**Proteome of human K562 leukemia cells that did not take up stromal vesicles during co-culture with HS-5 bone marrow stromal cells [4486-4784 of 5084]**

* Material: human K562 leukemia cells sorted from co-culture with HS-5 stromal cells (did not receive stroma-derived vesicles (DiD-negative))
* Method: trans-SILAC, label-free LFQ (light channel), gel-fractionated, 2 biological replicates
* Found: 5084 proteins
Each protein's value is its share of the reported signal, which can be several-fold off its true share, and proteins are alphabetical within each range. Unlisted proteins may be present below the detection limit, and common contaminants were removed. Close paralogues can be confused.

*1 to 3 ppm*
* ABCB9 (ABC-type oligopeptide transporter ABCB9)
* ABCC10 (ATP-binding cassette sub-family C member 10)
* ALKBH1 (Nucleic acid dioxygenase ALKBH1)
* ANKRD50 (Ankyrin repeat domain-containing protein 50)
* ARRDC1 (Arrestin domain-containing protein 1)
* ASPSCR1 (Tether containing UBX domain for GLUT4)
* ATAD2B (ATPase family AAA domain-containing protein 2B)
* ATAD5 (ATPase family AAA domain-containing protein 5)
* ATG101 (Autophagy-related protein 101)
* ATG16L1 (Autophagy-related protein 16-1)
* ATP7B (Copper-transporting ATPase 2)
* B4GALT7 (Beta-1,4-galactosyltransferase 7)
* BACC1 (BPTF-associated chromatin complex component 1)
* BCOR (BCL-6 corepressor)
* BLOC1S4 (Biogenesis of lysosome-related organelles complex 1 subunit 4)
* BSDC1 (BSD domain-containing protein 1)
* BUB1 (Mitotic checkpoint serine/threonine-protein kinase BUB1)
* C11orf54 (Ester hydrolase C11orf54)
* C6orf89 (Bombesin receptor-activated protein C6orf89)
* CAPN15 (Calpain-15)
* CCDC127 (Coiled-coil domain-containing protein 127)
* CCDC61 (Centrosomal protein CCDC61)
* CD33 (Myeloid cell surface antigen CD33)
* CDK11A (Cyclin-dependent kinase 11A)
* CDK13 (Cyclin-dependent kinase 13)
* CENPE (Centromere-associated protein E)
* CENPN (Centromere protein N)
* CEP97 (Centrosomal protein of 97 kDa)
* CERS6 (Ceramide synthase 6)
* CHKA (Choline kinase alpha)
* CISD3 (CDGSH iron-sulfur domain-containing protein 3, mitochondrial)
* COQ5 (2-methoxy-6-polyprenyl-1,4-benzoquinol methylase, mitochondrial)
* COQ6 (Ubiquinone biosynthesis monooxygenase COQ6, mitochondrial)
* COQ8B (Atypical kinase COQ8B, mitochondrial)
* CROCC (Rootletin)
* D2HGDH (D-2-hydroxyglutarate dehydrogenase, mitochondrial)
* DAGLB (Diacylglycerol lipase-beta)
* DENND10/DENND10P1 (DENN domain-containing protein 10)
* DHX35 (Probable ATP-dependent RNA helicase DHX35)
* DMAP1 (DNA methyltransferase 1-associated protein 1)
* DOK1 (Docking protein 1)
* DPCD (Protein DPCD)
* E2F3 (Transcription factor E2F3)
* ECM1 (Extracellular matrix protein 1)
* EDRF1 (Erythroid differentiation-related factor 1)
* EIF4G3 (Eukaryotic translation initiation factor 4 gamma 3)
* ELP4 (Elongator complex protein 4)
* EMSY (BRCA2-interacting transcriptional repressor EMSY)
* ERICH1 (Glutamate-rich protein 1)
* ETV6 (Transcription factor ETV6)
* FADD (FAS-associated death domain protein)
* FAM177A1 (Protein FAM177A1)
* FBXO3 (F-box only protein 3)
* FKRP (Ribitol 5-phosphate transferase FKRP)
* GALNT12 (Polypeptide N-acetylgalactosaminyltransferase 12)
* GALNT6 (Polypeptide N-acetylgalactosaminyltransferase 6)
* GCLC (Glutamate--cysteine ligase catalytic subunit)
* GEMIN2 (Gem-associated protein 2)
* GFI1B/GFI1 (Zinc finger protein Gfi-1b)
* GGA1 (ADP-ribosylation factor-binding protein GGA1)
* GLTP (Glycolipid transfer protein)
* GPR180 (Integral membrane protein GPR180)
* GPRC5C (G-protein coupled receptor family C group 5 member C)
* GSTM2 (Glutathione S-transferase Mu 2)
* GSTM3 (Glutathione S-transferase Mu 3)
* GTF2H1 (General transcription factor IIH subunit 1)
* GTPBP2 (GTP-binding protein 2)
* HACD2 (Very-long-chain (3R)-3-hydroxyacyl-CoA dehydratase 2)
* HELB (DNA helicase B)
* HMCES (Abasic site processing protein HMCES)
* HSD17B8 ((3R)-3-hydroxyacyl-CoA dehydrogenase)
* HSPE1-MOB4 (10 kDa heat shock protein, mitochondrial)
* IFT172 (Intraflagellar transport protein 172 homolog)
* IGSF3 (Immunoglobulin superfamily member 3)
* IL18R1 (Interleukin-18 receptor 1)
* ILRUN (Protein ILRUN)
* INF2 (Inverted formin-2)
* INTS6L (Integrator complex subunit 6-like)
* ITFG1 (T-cell immunomodulatory protein)
* ITPRIP (Inositol 1,4,5-trisphosphate receptor-interacting protein)
* JAK1 (Tyrosine-protein kinase JAK1)
* JTB (Protein JTB)
* KCTD5 (BTB/POZ domain-containing protein KCTD5)
* KDM6A (Lysine-specific demethylase 6A)
* KIF20B (Kinesin-like protein KIF20B)
* KLHDC3 (Kelch domain-containing protein 3)
* KLHL22 (Kelch-like protein 22)
* KXD1 (KxDL motif-containing protein 1)
* L3HYPDH (Trans-3-hydroxy-L-proline dehydratase)
* LAPTM5 (Lysosomal-associated transmembrane protein 5)
* LIG4 (DNA ligase 4)
* LPGAT1 (Acyl-CoA:lysophosphatidylglycerol acyltransferase 1)
* LRCH3 (DISP complex protein LRCH3)
* LRRC58 (Leucine-rich repeat-containing protein 58)
* LRSAM1 (E3 ubiquitin-protein ligase LRSAM1)
* MADD (MAP kinase-activating death domain protein)
* MALT1 (Mucosa-associated lymphoid tissue lymphoma translocation protein 1)
* MAN2C1 (Alpha-mannosidase 2C1)
* MBTD1 (MBT domain-containing protein 1)
* MCRS1 (Microspherule protein 1)
* MCUB (Calcium uniporter regulatory subunit MCUb, mitochondrial)
* MED27 (Mediator of RNA polymerase II transcription subunit 27)
* MEF2A (Myocyte-specific enhancer factor 2C)
* MGAT5 (Alpha-1,6-mannosylglycoprotein 6-beta-N-acetylglucosaminyltransferase A)
* MICA (MHC class I polypeptide-related sequence A)
* MICAL2 ([F-actin]-monooxygenase MICAL2)
* MID1IP1 (Mid1-interacting protein 1)
* MIER1 (Mesoderm induction early response protein 1)
* MINDY3 (Ubiquitin carboxyl-terminal hydrolase MINDY-3)
* MRPL35 (Large ribosomal subunit protein bL35m)
* MRPS11 (Small ribosomal subunit protein uS11m)
* MTMR2 (Phosphatidylinositol-3,5-bisphosphate 3-phosphatase MTMR2)
* MYH4 (Myosin-4)
* N4BP1 (NEDD4-binding protein 1)
* NACC1 (Nucleus accumbens-associated protein 1)
* NCK1 (SH2/SH3 adapter protein NCK1)
* NDUFB8 (NADH dehydrogenase [ubiquinone] 1 beta subcomplex subunit 8, mitochondrial)
* NEB (Nebulin)
* NEK1 (Serine/threonine-protein kinase Nek1)
* NFXL1 (NF-X1-type zinc finger protein NFXL1)
* NHEJ1 (Non-homologous end-joining factor 1)
* NMRAL1 (NmrA-like family domain-containing protein 1)
* NR2E3 (Photoreceptor-specific nuclear receptor)
* NUDT15 (Nucleotide triphosphate diphosphatase NUDT15)
* NXT1/NXT2 (NTF2-related export protein 1)
* OSTF1 (Osteoclast-stimulating factor 1)
* PANK3/PANK2 (Pantothenate kinase 3)
* PARP14 (Protein mono-ADP-ribosyltransferase PARP14)
* PARS2 (Probable proline--tRNA ligase, mitochondrial)
* PDZD11 (PDZ domain-containing protein 11)
* PEX13 (Peroxisomal membrane protein PEX13)
* PEX26 (Peroxisome assembly protein 26)
* PEX7 (Peroxisomal targeting signal 2 receptor)
* PGS1 (CDP-diacylglycerol--glycerol-3-phosphate 3-phosphatidyltransferase, mitochondrial)
* PHC2 (Polyhomeotic-like protein 2)
* PHF10 (PHD finger protein 10)
* PKNOX1/PKNOX2 (Homeobox protein PKNOX1)
* PMS2 (Mismatch repair endonuclease PMS2)
* POLR1F (DNA-directed RNA polymerase I subunit RPA43)
* PPP3R1 (Calcineurin subunit B type 1)
* PRKAR1B (cAMP-dependent protein kinase type I-beta regulatory subunit)
* PUDP (Pseudouridine-5'-phosphatase)
* PYCARD (Apoptosis-associated speck-like protein containing a CARD)
* R3HCC1 (R3H and coiled-coil domain-containing protein 1)
* RAB4B (Ras-related protein Rab-4B)
* RABGAP1L (Rab GTPase-activating protein 1-like)
* RABGEF1 (Rab5 GDP/GTP exchange factor)
* RAD17 (Cell cycle checkpoint protein RAD17)
* RB1CC1 (RB1-inducible coiled-coil protein 1)
* RENBP (N-acylglucosamine 2-epimerase)
* RNASEH2C (Ribonuclease H2 subunit C)
* RNF14 (E3 ubiquitin-protein ligase RNF14)
* RPE/RPEL1 (Ribulose-phosphate 3-epimerase)
* RPL26L1 (Ribosomal protein uL24-like)
* RPP38 (Ribonuclease P protein subunit p38)
* RPUSD4 (Pseudouridylate synthase RPUSD4, mitochondrial)
* RRAS (Ras-related protein R-Ras)
* RSPRY1 (RING finger and SPRY domain-containing protein 1)
* S100A4 (Protein S100-A4)
* SDHAF3 (Succinate dehydrogenase assembly factor 3, mitochondrial)
* SELENOS (Selenoprotein S)
* SFXN5 (Sideroflexin-5)
* SHOC2 (Leucine-rich repeat protein SHOC-2)
* SIRT3 (NAD-dependent protein deacetylase sirtuin-3, mitochondrial)
* SLC17A5 (Sialin)
* SLC25A37 (Mitoferrin-1)
* SLC25A51/SLC25A52 (Mitochondrial nicotinamide adenine dinucleotide transporter SLC25A51)
* SLC35A1 (CMP-sialic acid transporter)
* SLC39A3 (Zinc transporter ZIP3)
* SMAD4 (Mothers against decapentaplegic homolog 4)
* SMIM13 (Small integral membrane protein 13)
* SMPD2 (Sphingomyelin phosphodiesterase 2)
* SOD1 (Superoxide dismutase [Cu-Zn])
* SPDL1 (Protein Spindly)
* SPPL2B (Signal peptide peptidase-like 2B)
* SSBP4 (Single-stranded DNA-binding protein 4)
* ST6GAL1 (Beta-galactoside alpha-2,6-sialyltransferase 1)
* STARD3NL (STARD3 N-terminal-like protein)
* STX6 (Syntaxin-6)
* SWAP70 (Switch-associated protein 70)
* TBCA (Tubulin-specific chaperone A)
* TFAP4 (Transcription factor AP-4)
* TM7SF2 (Delta(14)-sterol reductase TM7SF2)
* TMEM167A (Protein kish-A)
* TMEM242 (Transmembrane protein 242)
* TMEM39B (Transmembrane protein 39B)
* TMEM50B (Transmembrane protein 50B)
* TMUB2 (Transmembrane and ubiquitin-like domain-containing protein 2)
* TRNAU1AP (tRNA selenocysteine 1-associated protein 1)
* TRUB1 (Pseudouridylate synthase TRUB1)
* TSEN54 (tRNA-splicing endonuclease subunit Sen54)
* TTL (Tubulin--tyrosine ligase)
* TUBGCP6 (Gamma-tubulin complex component 6)
* TUT4 (Terminal uridylyltransferase 4)
* TXNDC15 (Thioredoxin domain-containing protein 15)
* TYW3 (tRNA wybutosine-synthesizing protein 3 homolog)
* UBE2R2 (Ubiquitin-conjugating enzyme E2 R2)
* UGGT2 (UDP-glucose:glycoprotein glucosyltransferase 2)
* UNC119B (Protein unc-119 homolog B)
* UNG (Uracil-DNA glycosylase)
* USP1 (Ubiquitin carboxyl-terminal hydrolase 1)
* VHL (von Hippel-Lindau disease tumor suppressor)
* VPS37A (Vacuolar protein sorting-associated protein 37A)
* WDR41 (WD repeat-containing protein 41)
* WDR7 (WD repeat-containing protein 7)
* WDR87 (WD repeat-containing protein 87)
* ZBTB11 (Zinc finger and BTB domain-containing protein 11)
* ZKSCAN8 (Zinc finger protein with KRAB and SCAN domains 8)
* ZMYM3 (Zinc finger MYM-type protein 3)
* ZNF121 (Zinc finger protein 121)
* ZNF281 (Zinc finger protein 281)
* ZNF595 (Zinc finger protein 595)
* ZNF765/ZNF813 (Zinc finger protein 765)

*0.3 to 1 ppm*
* ACOX3 (Peroxisomal acyl-coenzyme A oxidase 3)
* ACTR5 (Actin-related protein 5)
* AGO3 (Protein argonaute-3)
* ALDH6A1 (Methylmalonate-semialdehyde/malonate-semialdehyde dehydrogenase [acylating], mitochondrial)
* AMZ2 (Archaemetzincin-2)
* ANKRD39 (Ankyrin repeat domain-containing protein 39)
* AP4E1 (AP-4 complex subunit epsilon-1)
* ARRB2 (Beta-arrestin-2)
* BRD1 (Bromodomain-containing protein 1)
* CCNC (Cyclin-C)
* CDIN1 (CDAN1-interacting nuclease 1)
* CEMIP2 (Cell surface hyaluronidase CEMIP2)
* CLEC11A (C-type lectin domain family 11 member A)
* CRPPA (D-ribitol-5-phosphate cytidylyltransferase)
* DERL2 (Derlin-2)
* DGCR2 (Integral membrane protein DGCR2/IDD)
* DPY19L4 (Probable C-mannosyltransferase DPY19L4)
* E2F4 (Transcription factor E2F4)
* ENDOD1 (Endonuclease domain-containing 1 protein)
* ERCC4 (DNA repair endonuclease XPF)
* FAM78A (Protein FAM78A)
* FCHO2 (F-BAR domain only protein 2)
* FCSK (L-fucose kinase)
* FNDC3B (Fibronectin type III domain-containing protein 3B)
* GALNS (N-acetylgalactosamine-6-sulfatase)
* GRIA2 (Glutamate receptor 2)
* GTPBP6 (Putative GTP-binding protein 6)
* HAL (Histidine ammonia-lyase)
* HPS3 (BLOC-2 complex member HPS3)
* HYCC1 (Hyccin)
* ITGB5 (Integrin beta-5)
* KLHL11 (Kelch-like protein 11)
* LETMD1 (LETM1 domain-containing protein 1)
* LRRC8D (Volume-regulated anion channel subunit LRRC8D)
* MAP2K4 (Dual specificity mitogen-activated protein kinase kinase 4)
* MED13 (Mediator of RNA polymerase II transcription subunit 13)
* MED25 (Mediator of RNA polymerase II transcription subunit 25)
* MIS12 (Protein MIS12 homolog)
* NAA30 (N-alpha-acetyltransferase 30)
* NAT1 (Arylamine N-acetyltransferase 1)
* NDST2 (Bifunctional heparan sulfate N-deacetylase/N-sulfotransferase 2)
* NEFH (Neurofilament heavy polypeptide)
* NIPAL3 (NIPA-like protein 3)
* NME6 (Nucleoside diphosphate kinase 6)
* NNMT (Nicotinamide N-methyltransferase)
* NR2C2AP (Nuclear receptor 2C2-associated protein)
* OSBPL6 (Oxysterol-binding protein-related protein 6)
* OSTC (Oligosaccharyltransferase complex subunit OSTC)
* OTUD7B (OTU domain-containing protein 7B)
* PDZD8 (PDZ domain-containing protein 8)
* PIGM (GPI alpha-1,4-mannosyltransferase I, catalytic subunit)
* PIP5K1A (Phosphatidylinositol 4-phosphate 5-kinase type-1 alpha)
* PLEKHA5 (Pleckstrin homology domain-containing family A member 5)
* POC5 (Centrosomal protein POC5)
* PRDM10 (PR domain zinc finger protein 10)
* PRELID1 (PRELI domain-containing protein 1, mitochondrial)
* RAB33B (Ras-related protein Rab-33B)
* RABIF (Guanine nucleotide exchange factor MSS4)
* RALGAPA1 (Ral GTPase-activating protein subunit alpha-1)
* REL (Proto-oncogene c-Rel)
* RIC8B (Chaperone Ric-8B)
* RNASEL (2-5A-dependent ribonuclease)
* RRM2B (Ribonucleoside-diphosphate reductase subunit M2 B)
* RSBN1L (Lysine-specific demethylase RSBN1L)
* SETMAR (Histone-lysine N-methyltransferase SETMAR)
* SIAE (Sialate O-acetylesterase)
* SLC39A14 (Metal cation symporter ZIP14)
* SYNGR1 (Synaptogyrin-1)
* TRIM58 (E3 ubiquitin-protein ligase TRIM58)
* TRMT13 (tRNA:m(4)X modification enzyme TRM13 homolog)
* TSR3 (18S rRNA aminocarboxypropyltransferase)
* TTC38 (Tetratricopeptide repeat protein 38)
* TWNK (Twinkle mtDNA helicase)
* TXNL4B (Thioredoxin-like protein 4B)
* UBE3D (E3 ubiquitin-protein ligase E3D)
* UQCC5 (Ubiquinol-cytochrome c reductase complex assembly factor 5)
* USP20 (Ubiquitin carboxyl-terminal hydrolase 20)
* WASH3P/WASH2P (Putative WAS protein family homolog 3)
* WDCP (WD repeat and coiled-coil-containing protein)
* WDR45B (WD repeat domain phosphoinositide-interacting protein 3)
* YIF1A (Protein YIF1A)
* ZBTB33 (Transcriptional regulator Kaiso)
* ZDHHC17 (Palmitoyltransferase ZDHHC17)
* ZEB2 (Zinc finger E-box-binding homeobox 2)
* ZNF148 (Zinc finger protein 148)
* ZZEF1 (Zinc finger ZZ-type and EF-hand domain-containing protein 1)